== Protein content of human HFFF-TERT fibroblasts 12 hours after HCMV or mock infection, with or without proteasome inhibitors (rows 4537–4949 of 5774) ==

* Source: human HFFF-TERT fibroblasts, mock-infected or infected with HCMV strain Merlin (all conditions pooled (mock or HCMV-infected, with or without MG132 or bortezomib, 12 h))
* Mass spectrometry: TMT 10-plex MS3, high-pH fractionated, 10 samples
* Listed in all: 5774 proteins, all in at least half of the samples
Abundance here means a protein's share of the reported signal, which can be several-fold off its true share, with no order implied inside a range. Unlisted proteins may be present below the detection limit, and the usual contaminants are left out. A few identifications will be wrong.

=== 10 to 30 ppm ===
* AAAS Aladin
* ABCB6 ATP-binding cassette sub-family B member 6
* ACOT13 Acyl-coenzyme A thioesterase 13
* ACSS1 Acetyl-coenzyme A synthetase 2-like, mitochondrial
* ADPGK ADP-dependent glucokinase
* AFG1L AFG1-like ATPase
* AGGF1 Angiogenic factor with G patch and FHA domains 1
* ALG13 UDP-N-acetylglucosamine transferase subunit ALG13
* ALPK1 Alpha-protein kinase 1
* ALS2 Alsin
* AMPD2 AMP deaminase 2
* AMPD3 AMP deaminase 3
* ANKRD11 Ankyrin repeat domain-containing protein 11
* ANKRD26 Ankyrin repeat domain-containing protein 26
* APC Adenomatous polyposis coli protein
* ARK2N Protein ARK2N
* ARL6 ADP-ribosylation factor-like protein 6
* ARMC1 Armadillo repeat-containing protein 1
* ATG4B Cysteine protease ATG4B
* ATPAF2 ATP synthase mitochondrial F1 complex assembly factor 2
* ATXN1L Ataxin-1-like
* BAZ2A Bromodomain adjacent to zinc finger domain protein 2A
* BDH1 D-beta-hydroxybutyrate dehydrogenase, mitochondrial
* BEND3 BEN domain-containing protein 3
* BET1L BET1-like protein
* BRD1 Bromodomain-containing protein 1
* BRD8 Bromodomain-containing protein 8
* BSDC1 BSD domain-containing protein 1
* BTN3A3 Butyrophilin subfamily 3 member A3
* BUD23 18S rRNA (guanine-N(7))-methyltransferase
* C15orf39 Uncharacterized protein C15orf39
* C1orf122 Uncharacterized protein C1orf122
* C2orf49 Ashwin
* CA8 Carbonic anhydrase-related protein
* CARD19 Caspase recruitment domain-containing protein 19
* CBL E3 ubiquitin-protein ligase CBL
* CC2D1A Coiled-coil and C2 domain-containing protein 1A
* CCND3 G1/S-specific cyclin-D3
* CCNH Cyclin-H
* CD47 Leukocyte surface antigen CD47
* CDC42EP3 Cdc42 effector protein 3
* CDK4 Cyclin-dependent kinase 4
* CDKN2AIP CDKN2A-interacting protein
* CEBPB CCAAT/enhancer-binding protein beta
* CENPF Centromere protein F
* CERS2 Ceramide synthase 2
* CHD5 Chromodomain-helicase-DNA-binding protein 5
* CHD7 Chromodomain-helicase-DNA-binding protein 7
* CHP1 Calcineurin B homologous protein 1
* CHPF2 Chondroitin sulfate glucuronyltransferase
* CHSY1 Chondroitin sulfate synthase 1
* CIZ1 Cip1-interacting zinc finger protein
* CLIP3 CAP-Gly domain-containing linker protein 3
* CMC1 COX assembly mitochondrial protein homolog
* CNOT6L CCR4-NOT transcription complex subunit 6-like
* COQ8A Atypical kinase COQ8A, mitochondrial
* COX7C Cytochrome c oxidase subunit 7C, mitochondrial
* CPNE7 Copine-7
* CPSF4 Cleavage and polyadenylation specificity factor subunit 4
* CREB3L2 Cyclic AMP-responsive element-binding protein 3-like protein 2
* CRELD2 Protein disulfide isomerase CRELD2
* CRLF3 Cytokine receptor-like factor 3
* CRY1 Cryptochrome-1
* CSRP2 Cysteine and glycine-rich protein 2
* CST3 Cystatin-C
* CTBS Di-N-acetylchitobiase
* CTDSPL2 CTD small phosphatase-like protein 2
* CTSZ Cathepsin Z
* CWC25 Pre-mRNA-splicing factor CWC25 homolog
* CXCL12 Stromal cell-derived factor 1
* CYB5R4 Cytochrome b5 reductase 4
* CYTH1 Cytohesin-1
* CZIB CXXC motif containing zinc binding protein
* DAP Death-associated protein 1
* DCAF8 DDB1- and CUL4-associated factor 8
* DCXR L-xylulose reductase
* DDIT4 DNA damage-inducible transcript 4 protein
* DDX31 ATP-dependent DNA helicase DDX31
* DDX59 Probable ATP-dependent RNA helicase DDX59
* DEGS1 Sphingolipid delta(4)-desaturase DES1
* DENND4A C-myc promoter-binding protein
* DES Desmin
* DKK3 Dickkopf-related protein 3
* DMD Dystrophin
* DNAAF5 Dynein axonemal assembly factor 5
* DNAJC6 Auxilin
* DNASE2 Deoxyribonuclease-2-alpha
* DOP1B Protein DOP1B
* DPH6 Diphthine--ammonia ligase
* DROSHA Ribonuclease 3
* DUSP3 Dual specificity protein phosphatase 3
* DYNLT1 Dynein light chain Tctex-type 1
* E2F4 Transcription factor E2F4
* E2F6 Transcription factor E2F6
* EARS2 Nondiscriminating glutamyl-tRNA synthetase EARS2, mitochondrial
* ECSIT Evolutionarily conserved signaling intermediate in Toll pathway, mitochondrial
* EHHADH Peroxisomal bifunctional enzyme
* EIPR1 EARP and GARP complex-interacting protein 1
* ELP6 Elongator complex protein 6
* EOGT EGF domain-specific O-linked N-acetylglucosamine transferase
* EP300 Histone acetyltransferase p300
* EPB41 Protein 4.1
* EPHB2 Ephrin type-B receptor 2
* ERCC6 DNA excision repair protein ERCC-6
* ERH Enhancer of rudimentary homolog
* ETNK1 Ethanolamine kinase 1
* FADS3 Fatty acid desaturase 3
* FAM120C Constitutive coactivator of PPAR-gamma-like protein 2
* FAM193A Protein FAM193A
* FAM210A Protein FAM210A
* FASTKD2 FAST kinase domain-containing protein 2, mitochondrial
* FASTKD5 FAST kinase domain-containing protein 5, mitochondrial
* FBXO4 F-box only protein 4
* FBXO45 F-box/SPRY domain-containing protein 1
* FBXW11 F-box/WD repeat-containing protein 11
* FGD1 FYVE, RhoGEF and PH domain-containing protein 1
* FKBP14 Peptidyl-prolyl cis-trans isomerase FKBP14
* FLAD1 FAD synthase
* FMNL3 Formin-like protein 3
* FOXRED1 FAD-dependent oxidoreductase domain-containing protein 1
* GALNT5 Polypeptide N-acetylgalactosaminyltransferase 5
* GATD1 Glutamine amidotransferase-like class 1 domain-containing protein 1
* GBP1 Guanylate-binding protein 1
* GEMIN6 Gem-associated protein 6
* GET4 Golgi to ER traffic protein 4 homolog
* GFPT2 Glutamine--fructose-6-phosphate aminotransferase [isomerizing] 2
* GGCX Vitamin K-dependent gamma-carboxylase
* GINS4 DNA replication complex GINS protein SLD5
* GM2A Ganglioside GM2 activator
* GNE Bifunctional UDP-N-acetylglucosamine 2-epimerase/N-acetylmannosamine kinase
* GPR107 Protein GPR107
* GPR176 G-protein coupled receptor 176
* GPX1 Glutathione peroxidase 1
* GRN Progranulin
* GSTM4 Glutathione S-transferase Mu 4
* GSTM5 Glutathione S-transferase Mu 5
* GYG1 Glycogenin-1
* HABP4 Intracellular hyaluronan-binding protein 4
* HAGH Hydroxyacylglutathione hydrolase, mitochondrial
* HAUS4 HAUS augmin-like complex subunit 4
* HCFC2 Host cell factor 2
* HEATR5B HEAT repeat-containing protein 5B
* HEXIM1 Protein HEXIM1
* HM13 Signal peptide peptidase
* HTRA2 Serine protease HTRA2, mitochondrial
* IFT74 Intraflagellar transport protein 74 homolog
* IL10RB Interleukin-10 receptor subunit beta
* IL6 Interleukin-6
* ING2 Inhibitor of growth protein 2
* INPP5A Inositol polyphosphate-5-phosphatase A
* INPP5K Inositol polyphosphate 5-phosphatase K
* INTS9 Integrator complex subunit 9
* IRAK3 Interleukin-1 receptor-associated kinase 3
* IRF2BP2 Interferon regulatory factor 2-binding protein 2
* ITGA11 Integrin alpha-11
* JAK2 Tyrosine-protein kinase JAK2
* KBTBD4 Kelch repeat and BTB domain-containing protein 4
* KBTBD7 Kelch repeat and BTB domain-containing protein 7
* KGD4 Alpha-ketoglutarate dehydrogenase component 4
* KIFC3 Kinesin-like protein KIFC3
* KIZ Centrosomal protein kizuna
* KRIT1 Krev interaction trapped protein 1
* LAMTOR1 Ragulator complex protein LAMTOR1
* LAMTOR5 Ragulator complex protein LAMTOR5
* LATS2 Serine/threonine-protein kinase LATS2
* LDAF1 Lipid droplet assembly factor 1
* LDLR Low-density lipoprotein receptor
* LDLRAP1 Low density lipoprotein receptor adapter protein 1
* LGALS8 Galectin-8
* LHPP Phospholysine phosphohistidine inorganic pyrophosphate phosphatase
* LNPK Endoplasmic reticulum junction formation protein lunapark
* LYSMD1 LysM and putative peptidoglycan-binding domain-containing protein 1
* MAD2L1 Mitotic spindle assembly checkpoint protein MAD2A
* MAD2L1BP MAD2L1-binding protein
* MAEA E3 ubiquitin-protein transferase MAEA
* MALT1 Mucosa-associated lymphoid tissue lymphoma translocation protein 1
* MAP3K5 Mitogen-activated protein kinase kinase kinase 5
* MAP7D3 MAP7 domain-containing protein 3
* MARK1 Serine/threonine-protein kinase MARK1
* MARK3 MAP/microtubule affinity-regulating kinase 3
* MATN2 Matrilin-2
* MBD3 Methyl-CpG-binding domain protein 3
* MCRS1 Microspherule protein 1
* MED21 Mediator of RNA polymerase II transcription subunit 21
* MED30 Mediator of RNA polymerase II transcription subunit 30
* MGRN1 E3 ubiquitin-protein ligase MGRN1
* MICU1 Calcium uptake protein 1, mitochondrial
* MICU2 Calcium uptake protein 2, mitochondrial
* MIF4GD MIF4G domain-containing protein
* MIGA1 Mitoguardin 1
* MLF2 Myeloid leukemia factor 2
* MLLT1 Protein ENL
* MMAA Methylmalonic aciduria type A protein, mitochondrial
* MOAP1 Modulator of apoptosis 1
* MORC4 MORC family CW-type zinc finger protein 4
* MOSPD2 Motile sperm domain-containing protein 2
* MPG DNA-3-methyladenine glycosylase
* MRPL3 Large ribosomal subunit protein uL3m
* MRPL38 Large ribosomal subunit protein mL38
* MRPL54 Large ribosomal subunit protein mL54
* MRPS26 Small ribosomal subunit protein mS26
* MSANTD2 Myb/SANT-like DNA-binding domain-containing protein 2
* MSANTD4 Myb/SANT-like DNA-binding domain-containing protein 4
* MTHFSD Methenyltetrahydrofolate synthase domain-containing protein
* MTMR14 Phosphatidylinositol-3,5-bisphosphate 3-phosphatase MTMR14
* MTX1 Metaxin-1
* NAA30 N-alpha-acetyltransferase 30
* NANP N-acylneuraminate-9-phosphatase
* NARS2 Asparaginyl-tRNA synthetase
* NCLN BOS complex subunit NCLN
* NDC1 Nucleoporin NDC1
* NDE1 Nuclear distribution protein nudE homolog 1
* NDST1 Bifunctional heparan sulfate N-deacetylase/N-sulfotransferase 1
* NDUFA3 NADH dehydrogenase [ubiquinone] 1 alpha subcomplex subunit 3
* NDUFAF2 NADH dehydrogenase [ubiquinone] 1 alpha subcomplex assembly factor 2
* NDUFB5 NADH dehydrogenase [ubiquinone] 1 beta subcomplex subunit 5, mitochondrial
* NDUFB8 NADH dehydrogenase [ubiquinone] 1 beta subcomplex subunit 8, mitochondrial
* NECTIN2 Nectin-2
* NEU1 Sialidase-1
* NFRKB Nuclear factor related to kappa-B-binding protein
* NFXL1 NF-X1-type zinc finger protein NFXL1
* NLRP1 NACHT, LRR and PYD domains-containing protein 1
* NME3 Nucleoside diphosphate kinase 3
* NOB1 RNA-binding protein NOB1
* NRP2 Neuropilin-2
* NSD3 Histone-lysine N-methyltransferase NSD3
* NSL1 Kinetochore-associated protein NSL1 homolog
* NSMCE4A Non-structural maintenance of chromosomes element 4 homolog A
* NTPCR Cancer-related nucleoside-triphosphatase
* OBI1 ORC ubiquitin ligase 1
* ODF2L Protein BCAP
* OFD1 Centriole and centriolar satellite protein OFD1
* OSBPL11 Oxysterol-binding protein-related protein 11
* OSBPL2 Oxysterol-binding protein-related protein 2
* PALS2 Protein PALS2
* PATJ InaD-like protein
* PAXBP1 PAX3- and PAX7-binding protein 1
* PCDHGB5 Protocadherin gamma-B5
* PCDHGC3 Protocadherin gamma-C3
* PCGF2 Polycomb group RING finger protein 2
* PCLO Protein piccolo
* PDE6D Retinal rod rhodopsin-sensitive cGMP 3',5'-cyclic phosphodiesterase subunit delta
* PELP1 Proline-, glutamic acid- and leucine-rich protein 1
* PHF5A PHD finger-like domain-containing protein 5A
* PHKB Phosphorylase b kinase regulatory subunit beta
* PI4KA Phosphatidylinositol 4-kinase alpha
* PIGT GPI-anchor transamidase component PIGT
* PIH1D1 PIH1 domain-containing protein 1
* PIP5K1C Phosphatidylinositol 4-phosphate 5-kinase type-1 gamma
* PLA2R1 Secretory phospholipase A2 receptor
* PLEKHA5 Pleckstrin homology domain-containing family A member 5
* PLIN2 Perilipin-2
* PNMA2 Paraneoplastic antigen Ma2
* PNPLA2 Patatin-like phospholipase domain-containing protein 2
* POLE3 DNA polymerase epsilon subunit 3
* POLR3GL DNA-directed RNA polymerase III subunit RPC7-like
* PPCDC Phosphopantothenoylcysteine decarboxylase
* PPIL3 Peptidyl-prolyl cis-trans isomerase-like 3
* PPP1R12C Protein phosphatase 1 regulatory subunit 12C
* PPP1R2 Protein phosphatase inhibitor 2
* PPRC1 Peroxisome proliferator-activated receptor gamma coactivator-related protein 1
* PRAG1 Inactive tyrosine-protein kinase PRAG1
* PRPF18 Pre-mRNA-splicing factor 18
* PRPF39 Pre-mRNA-processing factor 39
* PRR12 Proline-rich protein 12
* PRRX2 Paired mesoderm homeobox protein 2
* PRSS23 Serine protease 23
* PSMD9 26S proteasome non-ATPase regulatory subunit 9
* PTGR3 Prostaglandin reductase 3
* PURB Transcriptional regulator protein Pur-beta
* QTRT1 Queuine tRNA-ribosyltransferase catalytic subunit 1
* R3HDM4 R3H domain-containing protein 4
* RAB12 Ras-related protein Rab-12
* RAB8B Ras-related protein Rab-8B
* RABEPK Rab9 effector protein with kelch motifs
* RALBP1 RalA-binding protein 1
* RALGAPB Ral GTPase-activating protein subunit beta
* RARB Retinoic acid receptor beta
* RBM6 RNA-binding protein 6
* RBPJ Recombining binding protein suppressor of hairless
* RC3H1 Roquin-1
* RCAN1 Calcipressin-1
* RDH14 Retinol dehydrogenase 14
* RFC3 Replication factor C subunit 3
* RGS3 Regulator of G-protein signaling 3
* RHPN2 Rhophilin-2
* RIMOC1 RAB7A-interacting MON1-CCZ1 complex subunit 1
* RNF113A E3 ubiquitin-protein ligase RNF113A
* RNF123 E3 ubiquitin-protein ligase RNF123
* RNF126 E3 ubiquitin-protein ligase RNF126
* RPP14 Ribonuclease P protein subunit p14
* RPRD1A Regulation of nuclear pre-mRNA domain-containing protein 1A
* RRAGC Ras-related GTP-binding protein C
* RREB1 Ras-responsive element-binding protein 1
* RSBN1 Lysine-specific demethylase 9
* RSBN1L Lysine-specific demethylase RSBN1L
* RTF2 Replication termination factor 2
* S100A3 Protein S100-A3
* SAMD1 Sterile alpha motif domain-containing protein 1
* SAMD9L Sterile alpha motif domain-containing protein 9-like
* SAP30BP SAP30-binding protein
* SCAF1 Splicing factor, arginine/serine-rich 19
* SCAMP1 Secretory carrier-associated membrane protein 1
* SCRN2 Secernin-2
* SDF2 Stromal cell-derived factor 2
* SEH1L Nucleoporin SEH1
* SENP7 Sentrin-specific protease 7
* SEPHS2 Selenide, water dikinase 2
* SEPTIN5 Septin-5
* SERPINF1 Pigment epithelium-derived factor
* SETD3 Actin-histidine N-methyltransferase
* SF3B5 Splicing factor 3B subunit 5
* SFN 14-3-3 protein sigma
* SH2B1 SH2B adapter protein 1
* SH3RF1 E3 ubiquitin-protein ligase SH3RF1
* SHQ1 Protein SHQ1 homolog
* SLC12A2 Solute carrier family 12 member 2
* SLC12A4 Solute carrier family 12 member 4
* SLC25A20 Mitochondrial carnitine/acylcarnitine carrier protein
* SLC27A4 Long-chain fatty acid transport protein 4
* SLFN11 Schlafen family member 11
* SMAD2 Mothers against decapentaplegic homolog 2
* SMAD4 Mothers against decapentaplegic homolog 4
* SMAP Small acidic protein
* SMARCAL1 SWI/SNF-related matrix-associated actin-dependent regulator of chromatin subfamily A-like protein 1
* SMG5 Nonsense-mediated mRNA decay factor SMG5
* SMNDC1 Survival of motor neuron-related-splicing factor 30
* SMYD3 Histone-lysine N-methyltransferase SMYD3
* SNCA Alpha-synuclein
* SNF8 Vacuolar-sorting protein SNF8
* SNRPB2 U2 small nuclear ribonucleoprotein B''
* SPAG7 Sperm-associated antigen 7
* SPICE1 Spindle and centriole-associated protein 1
* SPOP Speckle-type POZ protein
* SRC Proto-oncogene tyrosine-protein kinase Src
* ST3GAL1 CMP-N-acetylneuraminate-beta-galactosamide-alpha-2,3-sialyltransferase 1
* STX16 Syntaxin-16
* SULT1A3 Sulfotransferase 1A3
* SUMO1 Small ubiquitin-related modifier 1
* SYF2 Pre-mRNA-splicing factor SYF2
* SYNJ1 Synaptojanin-1
* TATDN3 Deoxyribonuclease TATDN3
* TBX3 T-box transcription factor TBX3
* TCEAL1 Transcription elongation factor A protein-like 1
* TCEAL3 Transcription elongation factor A protein-like 3
* TECPR2 Tectonin beta-propeller repeat-containing protein 2
* TENT2 Poly(A) RNA polymerase GLD2
* TEP1 Telomerase protein component 1
* TEX10 Testis-expressed protein 10
* TGFBRAP1 Transforming growth factor-beta receptor-associated protein 1
* TGOLN2 Trans-Golgi network integral membrane protein 2
* TIMM17B Mitochondrial import inner membrane translocase subunit Tim17-B
* TIMM22 Mitochondrial import inner membrane translocase subunit Tim22
* TIMMDC1 Complex I assembly factor TIMMDC1, mitochondrial
* TIMP1 Metalloproteinase inhibitor 1
* TK1 Thymidine kinase, cytosolic
* TM9SF1 Transmembrane 9 superfamily member 1
* TMCO3 Transmembrane and coiled-coil domain-containing protein 3
* TMED8 Protein TMED8
* TMEM115 Transmembrane protein 115
* TMEM119 Transmembrane protein 119
* TMEM214 Transmembrane protein 214
* TMT1A Thiol S-methyltransferase TMT1A
* TMX2 Thioredoxin-related transmembrane protein 2
* TNRC18 Trinucleotide repeat-containing gene 18 protein
* TOM1L1 TOM1-like protein 1
* TOPBP1 DNA topoisomerase 2-binding protein 1
* TOR1B Torsin-1B
* TPRG1L Tumor protein p63-regulated gene 1-like protein
* TRAPPC12 Trafficking protein particle complex subunit 12
* TRIM11 E3 ubiquitin-protein ligase TRIM11
* TRIM38 E3 ubiquitin-protein ligase TRIM38
* TRIM47 E3 ubiquitin-protein ligase TRIM47
* TRIM8 E3 ubiquitin-protein ligase TRIM8
* TRMT1 tRNA (guanine(26)-N(2))-dimethyltransferase
* TRMU Mitochondrial tRNA-specific 2-thiouridylase 1
* TSC22D4 TSC22 domain family protein 4
* TSSC4 U5 small nuclear ribonucleoprotein TSSC4
* TTC21B Tetratricopeptide repeat protein 21B
* TUBG1 Tubulin gamma-1 chain
* TUSC3 Dolichyl-diphosphooligosaccharide--protein glycosyltransferase subunit TUSC3
* TWSG1 Twisted gastrulation protein homolog 1
* TXNDC11 Thioredoxin domain-containing protein 11
* UBAP2 Ubiquitin-associated protein 2
* UBN1 Ubinuclein-1
* UBR2 E3 ubiquitin-protein ligase UBR2
* UCK2 Uridine-cytidine kinase 2
* UCKL1 Uridine-cytidine kinase-like 1
* UGCG Ceramide glucosyltransferase
* UL99 Cytoplasmic envelopment protein 3 from Human cytomegalovirus
* UNC5B Netrin receptor UNC5B
* UNK RING finger protein unkempt homolog
* USP34 Ubiquitin carboxyl-terminal hydrolase 34
* VPS36 Vacuolar protein-sorting-associated protein 36
* VTI1A Vesicle transport through interaction with t-SNAREs homolog 1A
* WBP4 WW domain-binding protein 4
* WDR35 WD repeat-containing protein 35
* WDR48 WD repeat-containing protein 48
* WDR62 WD repeat-containing protein 62
* WDR74 WD repeat-containing protein 74
* WDSUB1 WD repeat, SAM and U-box domain-containing protein 1
* WRNIP1 ATPase WRNIP1
* XPNPEP3 Xaa-Pro aminopeptidase 3
* YJU2 Splicing factor YJU2
* ZBTB1 Zinc finger and BTB domain-containing protein 1
* ZC3H13 Zinc finger CCCH domain-containing protein 13
* ZCCHC3 Zinc finger CCHC domain-containing protein 3
* ZCCHC9 Zinc finger CCHC domain-containing protein 9
* ZER1 Protein zer-1 homolog
* ZMAT2 Zinc finger matrin-type protein 2
* ZNF800 Zinc finger protein 800
* ZNHIT6 Box C/D snoRNA protein 1
* ZYG11B Protein zyg-11 homolog B